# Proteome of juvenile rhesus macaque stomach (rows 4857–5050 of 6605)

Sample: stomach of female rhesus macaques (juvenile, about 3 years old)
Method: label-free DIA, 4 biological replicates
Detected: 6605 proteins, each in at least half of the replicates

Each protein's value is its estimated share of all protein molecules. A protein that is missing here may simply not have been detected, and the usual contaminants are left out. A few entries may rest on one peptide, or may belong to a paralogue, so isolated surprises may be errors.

| rank | gene or accession | protein | abundance (ppm) | seen in |
| --- | --- | --- | --- | --- |
| 4857 | EGK_03272 | Tapasin-related protein | 4.7 | 4/4 |
| 4858 | Q6H2Y0 | Beta-actin | 4.7 | 4/4 |
| 4859 | FBLIM1 | Filamin-binding LIM protein 1 | 4.7 | 4/4 |
| 4860 | A0A1D5QV47 |  | 4.7 | 4/4 |
| 4861 | PDLIM2 | PDZ and LIM domain protein 2 isoform 3 | 4.7 | 4/4 |
| 4862 | LOC707412 | Carboxylic ester hydrolase | 4.7 | 4/4 |
| 4863 | CYP4F11 | Cytochrome P450 family 4 subfamily F member 11 | 4.7 | 4/4 |
| 4864 | F7GTV9 |  | 4.7 | 3/4 |
| 4865 | LMAN2L | Lectin, mannose binding 2 like | 4.7 | 3/4 |
| 4866 | C3orf1 | Complex I assembly factor TIMMDC1, mitochondrial | 4.7 | 4/4 |
| 4867 | TSR1 | Pre-rRNA-processing protein TSR1 homolog | 4.7 | 4/4 |
| 4868 | ANAPC1 | Anaphase-promoting complex subunit 1 | 4.7 | 4/4 |
| 4869 | FAM184B | Family with sequence similarity 184 member B | 4.7 | 3/4 |
| 4870 | EGK_01275 | Acyl-coenzyme A thioesterase THEM4 | 4.6 | 3/4 |
| 4871 | MMGT1 | Membrane magnesium transporter | 4.6 | 4/4 |
| 4872 | ERN1 | Serine/threonine-protein kinase/endoribonuclease IRE1 | 4.6 | 4/4 |
| 4873 | ATG16L1 | Autophagy-related protein 16-1 | 4.6 | 4/4 |
| 4874 | INPP4A | Inositol polyphosphate-4-phosphatase type I A | 4.6 | 4/4 |
| 4875 | A0A1D5Q7I2 |  | 4.6 | 4/4 |
| 4876 | VARS2 | Valine--tRNA ligase, mitochondrial | 4.6 | 4/4 |
| 4877 | NCF4 | Neutrophil cytosol factor 4 | 4.6 | 4/4 |
| 4878 | BCAP29 | tRNA-dihydrouridine(20a/20b) synthase [NAD(P)+]-like | 4.6 | 4/4 |
| 4879 | C8A | Complement C8 alpha chain | 4.6 | 4/4 |
| 4880 | ITPRID2 | ITPR interacting domain containing 2 | 4.6 | 4/4 |
| 4881 | TRIM32 | E3 ubiquitin-protein ligase TRIM32 | 4.6 | 2/4 |
| 4882 | TPD52L1 | TPD52 like 1 | 4.6 | 3/4 |
| 4883 | A0A1D5Q566 |  | 4.6 | 4/4 |
| 4884 | POLD3 | DNA polymerase delta subunit 3 | 4.6 | 4/4 |
| 4885 | CSTF1 | Cleavage stimulation factor subunit 1 | 4.6 | 4/4 |
| 4886 | SORL1 | Sortilin-related receptor | 4.6 | 3/4 |
| 4887 | CD48 | CD48 antigen | 4.6 | 4/4 |
| 4888 | WNK2 | non-specific serine/threonine protein kinase | 4.6 | 4/4 |
| 4889 | DNAJB5 | DnaJ heat shock protein family (Hsp40) member B5 | 4.6 | 4/4 |
| 4890 | A0A1D5QWJ0 |  | 4.6 | 4/4 |
| 4891 | CNOT9 | CCR4-NOT transcription complex subunit 9 | 4.6 | 4/4 |
| 4892 | SYAP1 | Synapse-associated protein 1 | 4.6 | 4/4 |
| 4893 | A0A1D5RDS4 |  | 4.6 | 4/4 |
| 4894 | B3GAT3 | Galactosylgalactosylxylosylprotein 3-beta-glucuronosyltransferase | 4.6 | 4/4 |
| 4895 | RETREG2 | Reticulophagy regulator family member 2 | 4.6 | 4/4 |
| 4896 | MSMO1 | C-4 methylsterol oxidase isoform 1 | 4.6 | 4/4 |
| 4897 | A0A1D5RFM4 |  | 4.6 | 4/4 |
| 4898 | DCLK1 | Serine/threonine-protein kinase DCLK1 | 4.6 | 4/4 |
| 4899 | GAB1 | GRB2 associated binding protein 1 | 4.6 | 4/4 |
| 4900 | F7GWL9 |  | 4.5 | 4/4 |
| 4901 | PLA2G15 | Lysosomal phospholipase A and acyltransferase | 4.5 | 4/4 |
| 4902 | A0A1D5RAZ4 |  | 4.5 | 4/4 |
| 4903 | A0A1D5Q331 |  | 4.5 | 4/4 |
| 4904 | A0A1D5QMM3 |  | 4.5 | 4/4 |
| 4905 | TMEM55B | Phosphatidylinositol-4,5-bisphosphate 4-phosphatase | 4.5 | 4/4 |
| 4906 | TSPYL5 | Testis-specific Y-encoded-like protein 5 | 4.5 | 3/4 |
| 4907 | Mamu-F | MHC class I protein | 4.5 | 3/4 |
| 4908 | NUBPL | Iron-sulfur cluster transfer protein NUBPL | 4.5 | 4/4 |
| 4909 | NRP1 | Neuropilin | 4.5 | 4/4 |
| 4910 | UMAD1 | UBAP1-MVB12-associated (UMA) domain containing 1 | 4.5 | 4/4 |
| 4911 | F7A4L9 |  | 4.5 | 4/4 |
| 4912 | SHARPIN | Sharpin | 4.5 | 4/4 |
| 4913 | A0A1D5Q3J7 |  | 4.5 | 4/4 |
| 4914 | DPP9 | dipeptidyl-peptidase IV | 4.5 | 4/4 |
| 4915 | WDR6 | tRNA (34-2'-O)-methyltransferase regulator WDR6 | 4.5 | 4/4 |
| 4916 | EGK_14810 | Ankyrin repeat and SAM domain-containing protein 1A | 4.5 | 4/4 |
| 4917 | TXNIP | Thioredoxin-interacting protein | 4.5 | 3/4 |
| 4918 | A0A1D5QQ59 |  | 4.5 | 4/4 |
| 4919 | SCARF2 | Kelch-like protein 22 | 4.5 | 4/4 |
| 4920 | GANC | Glucosidase alpha, neutral C | 4.5 | 4/4 |
| 4921 | ATXN10 | Ataxin-10 | 4.5 | 4/4 |
| 4922 | VPS16 | Vacuolar protein sorting-associated protein 16 homolog | 4.5 | 4/4 |
| 4923 | AKAP13 | A-kinase anchor protein 13 | 4.5 | 4/4 |
| 4924 | DDX54 | ATP-dependent RNA helicase DDX54 | 4.5 | 4/4 |
| 4925 | LSM14B | LSM family member 14B | 4.5 | 4/4 |
| 4926 | EGK_05604 | Large ribosomal subunit protein uL30m | 4.5 | 4/4 |
| 4927 | EXOSC4 | Exosome complex component RRP41 | 4.5 | 4/4 |
| 4928 | BOP1 | Ribosome biogenesis protein BOP1 | 4.5 | 4/4 |
| 4929 | GATB | Glutamyl-tRNA(Gln) amidotransferase subunit B, mitochondrial | 4.5 | 4/4 |
| 4930 | ABRAXAS2 | Abraxas 2, BRISC complex subunit | 4.5 | 4/4 |
| 4931 | WASHC4 | WASH complex subunit 4 | 4.5 | 4/4 |
| 4932 | A0A1D5RIC6 |  | 4.5 | 3/4 |
| 4933 | FMNL2 | Formin like 2 | 4.5 | 3/4 |
| 4934 | CPXM2 | Inactive carboxypeptidase-like protein X2 | 4.5 | 3/4 |
| 4935 | GOLIM4 | Golgi integral membrane protein 4 | 4.5 | 4/4 |
| 4936 | PLPP1 | Phospholipid phosphatase 1 | 4.4 | 4/4 |
| 4937 | A0A1D5R6A0 |  | 4.4 | 4/4 |
| 4938 | RING1 | E3 ubiquitin-protein ligase RING1 | 4.4 | 4/4 |
| 4939 | STX18 | Syntaxin-18 | 4.4 | 4/4 |
| 4940 | A0A1D5RFI3 |  | 4.4 | 3/4 |
| 4941 | A0A1D5R3X8 |  | 4.4 | 4/4 |
| 4942 | ECSCR | Endothelial cell-specific chemotaxis regulator | 4.4 | 3/4 |
| 4943 | PIK3AP1 | Phosphoinositide 3-kinase adapter protein 1 | 4.4 | 4/4 |
| 4944 | RPRD1A | Regulation of nuclear pre-mRNA domain-containing protein | 4.4 | 4/4 |
| 4945 | A0A1D5RB05 |  | 4.4 | 4/4 |
| 4946 | PDE5A | Phosphodiesterase | 4.4 | 4/4 |
| 4947 | CTDP1 | RNA polymerase II subunit A C-terminal domain phosphatase | 4.4 | 3/4 |
| 4948 | A0A1D5Q3Q7 |  | 4.4 | 4/4 |
| 4949 | UBE3C | Ubiquitin-protein ligase E3C | 4.4 | 4/4 |
| 4950 | MFSD10 | Major facilitator superfamily domain-containing protein 10 | 4.4 | 4/4 |
| 4951 | RCOR3 | REST corepressor 3 | 4.4 | 4/4 |
| 4952 | DPM3 | Dolichol-phosphate mannosyltransferase subunit 3 | 4.4 | 4/4 |
| 4953 | F7EHY7 | Proteasome assembly chaperone 2 | 4.4 | 4/4 |
| 4954 | MRPL24 | Large ribosomal subunit protein uL24m | 4.4 | 4/4 |
| 4955 | ANKRD44 | Ankyrin repeat domain 44 | 4.4 | 4/4 |
| 4956 | CRYBG1 | Crystallin beta-gamma domain containing 1 | 4.4 | 4/4 |
| 4957 | LATS1 | non-specific serine/threonine protein kinase | 4.4 | 2/4 |
| 4958 | A0A1D5QGI8 |  | 4.4 | 4/4 |
| 4959 | DBR1 | Lariat debranching enzyme | 4.4 | 4/4 |
| 4960 | F7FDP9 |  | 4.4 | 4/4 |
| 4961 | LOC716490 | Uncharacterized protein | 4.4 | 3/4 |
| 4962 | INTS1 | Integrator complex subunit 1 | 4.4 | 4/4 |
| 4963 | A0A1D5RJM5 |  | 4.4 | 4/4 |
| 4964 | I2CY82 |  | 4.4 | 4/4 |
| 4965 | A0A1D5R668 |  | 4.4 | 4/4 |
| 4966 | EGK_10094 | Ferredoxin-2, mitochondrial | 4.4 | 3/4 |
| 4967 | A0A1D5QAL4 |  | 4.4 | 4/4 |
| 4968 | STS | Steroid sulfatase | 4.4 | 3/4 |
| 4969 | MPP7 | MAGUK p55 subfamily member 7 | 4.4 | 4/4 |
| 4970 | F6WZE8 |  | 4.4 | 4/4 |
| 4971 | A0A1D5QBR1 |  | 4.4 | 3/4 |
| 4972 | CCDC51 | Coiled-coil domain containing 51 | 4.4 | 4/4 |
| 4973 | THAP11 | THAP domain-containing protein 11 | 4.4 | 4/4 |
| 4974 | EGK_12814 | Copine-2 | 4.4 | 4/4 |
| 4975 | A0A1D5RFY4 |  | 4.4 | 4/4 |
| 4976 | KMO | Kynurenine 3-monooxygenase | 4.4 | 4/4 |
| 4977 | UTP18 | U3 small nucleolar RNA-associated protein 18 homolog | 4.4 | 3/4 |
| 4978 | A0A1D5Q736 |  | 4.4 | 4/4 |
| 4979 | A0A1D5QBC6 |  | 4.4 | 3/4 |
| 4980 | MYEF2 | Myelin expression factor 2 | 4.4 | 4/4 |
| 4981 | ITM2B | Integral membrane protein 2 | 4.4 | 4/4 |
| 4982 | SERPINB10 | Serpin B10 | 4.4 | 3/4 |
| 4983 | TMEM70 | Transmembrane protein 70 | 4.3 | 4/4 |
| 4984 | USP4 | Ubiquitin carboxyl-terminal hydrolase | 4.3 | 4/4 |
| 4985 | EGK_18134 | C-type lectin domain family 14 member A | 4.3 | 3/4 |
| 4986 | F6RA20 |  | 4.3 | 4/4 |
| 4987 | ZC3HAV1L | Zinc finger CCCH-type containing, antiviral 1 like | 4.3 | 4/4 |
| 4988 | WDR33 | pre-mRNA 3' end processing protein WDR33 | 4.3 | 4/4 |
| 4989 | TRIM26 | Tripartite motif-containing protein 26 | 4.3 | 4/4 |
| 4990 | PPP1R2 | Protein phosphatase 1 regulatory inhibitor subunit 2 | 4.3 | 4/4 |
| 4991 | NOSIP | Nitric oxide synthase-interacting protein | 4.3 | 4/4 |
| 4992 | TMEM35A | Novel acetylcholine receptor chaperone | 4.3 | 4/4 |
| 4993 | OSBPL9 | Oxysterol-binding protein | 4.3 | 4/4 |
| 4994 | A0A1D5R1D9 |  | 4.3 | 4/4 |
| 4995 | TRIP11 | Thyroid receptor-interacting protein 11 | 4.3 | 4/4 |
| 4996 | PHC3 | Polyhomeotic homolog 3 | 4.3 | 4/4 |
| 4997 | FAM210A | Protein FAM210A | 4.3 | 4/4 |
| 4998 | PUM2 | Pumilio RNA binding family member 2 | 4.3 | 4/4 |
| 4999 | PALM2AKAP2 | PALM2 and AKAP2 fusion | 4.3 | 4/4 |
| 5000 | UNC119B | Protein unc-119 homolog B | 4.3 | 4/4 |
| 5001 | PIGO | GPI ethanolamine phosphate transferase 3, catalytic subunit | 4.3 | 4/4 |
| 5002 | SEC24B | SEC24 homolog B, COPII coat complex component | 4.3 | 4/4 |
| 5003 | LAMB3 | Laminin subunit beta-3 | 4.3 | 4/4 |
| 5004 | MROH1 | Maestro heat like repeat family member 1 | 4.3 | 4/4 |
| 5005 | MRTO4 | Ribosome assembly factor mrt4 | 4.3 | 4/4 |
| 5006 | F7GQ51 |  | 4.3 | 4/4 |
| 5007 | F7ACM0 |  | 4.3 | 4/4 |
| 5008 | MIDEAS | Mitotic deacetylase associated SANT domain protein | 4.3 | 4/4 |
| 5009 | NUDT8 | Nucleoside diphosphate-linked moiety X motif 8, mitochondrial | 4.3 | 4/4 |
| 5010 | F7HP24 |  | 4.3 | 4/4 |
| 5011 | C8H8orf82 | Chromosome 8 C8orf82 homolog | 4.3 | 4/4 |
| 5012 | DLG3 | Discs large MAGUK scaffold protein 3 | 4.3 | 4/4 |
| 5013 | MDN1 | Midasin | 4.3 | 4/4 |
| 5014 | UQCC1 | Ubiquinol-cytochrome c reductase complex assembly factor 1 | 4.3 | 4/4 |
| 5015 | TTC9C | Tetratricopeptide repeat protein 9C | 4.3 | 4/4 |
| 5016 | FADS2 | Acyl-CoA 6-desaturase | 4.3 | 4/4 |
| 5017 | RPP30 | Ribonuclease P protein subunit p30 | 4.3 | 4/4 |
| 5018 | GCC2 | GRIP and coiled-coil domain containing 2 | 4.3 | 4/4 |
| 5019 | LPCAT1 | Lysophosphatidylcholine acyltransferase 1 | 4.3 | 4/4 |
| 5020 | A0A1D5R2U1 |  | 4.3 | 4/4 |
| 5021 | EGK_19361 | Protein HGH1 homolog | 4.3 | 4/4 |
| 5022 | GEMIN5 | Gem-associated protein 5 | 4.3 | 4/4 |
| 5023 | CMPK2 | UMP-CMP kinase 2, mitochondrial | 4.3 | 3/4 |
| 5024 | A0A1D5QUY2 |  | 4.3 | 4/4 |
| 5025 | UBE2J1 | Ubiquitin-conjugating enzyme E2 J1 | 4.3 | 4/4 |
| 5026 | NUDT15 | Nucleotide triphosphate diphosphatase NUDT15 | 4.2 | 4/4 |
| 5027 | F6S3T8 |  | 4.2 | 4/4 |
| 5028 | CDKN1B | Cyclin-dependent kinase inhibitor 1B | 4.2 | 4/4 |
| 5029 | A0A1D5QCI2 |  | 4.2 | 4/4 |
| 5030 | MSH2 | DNA mismatch repair protein | 4.2 | 4/4 |
| 5031 | GLE1 | mRNA export factor GLE1 | 4.2 | 3/4 |
| 5032 | AKT1S1 | AKT1 substrate 1 | 4.2 | 4/4 |
| 5033 | F7BM73 |  | 4.2 | 4/4 |
| 5034 | FNBP4 | Formin-binding protein 4 | 4.2 | 4/4 |
| 5035 | A8CZ27 | Coagulation factor IX | 4.2 | 4/4 |
| 5036 | KIF3B | Kinesin-like protein | 4.2 | 4/4 |
| 5037 | LGALSL | Galectin | 4.2 | 4/4 |
| 5038 | KIF15 | Kinesin-like protein KIF15 | 4.2 | 2/4 |
| 5039 | STXBP5 | Syntaxin-binding protein 5 | 4.2 | 4/4 |
| 5040 | F7H813 |  | 4.2 | 4/4 |
| 5041 | RAB30 | Ras-related protein Rab-30 | 4.2 | 4/4 |
| 5042 | FCSK | L-fucose kinase | 4.2 | 4/4 |
| 5043 | F7BLN5 |  | 4.2 | 4/4 |
| 5044 | DHRS3 | Short-chain dehydrogenase/reductase 3 | 4.2 | 4/4 |
| 5045 | POLR2I | DNA-directed RNA polymerase subunit | 4.2 | 4/4 |
| 5046 | ATP6V0C | V-type proton ATPase proteolipid subunit | 4.2 | 4/4 |
| 5047 | EGK_06710 | PHD-type domain-containing protein | 4.2 | 4/4 |
| 5048 | NRF1 | Nuclear respiratory factor 1 | 4.2 | 4/4 |
| 5049 | CCND3 | Mediator of RNA polymerase II transcription subunit 20 | 4.2 | 4/4 |
| 5050 | KLKB1 | Plasma kallikrein | 4.2 | 4/4 |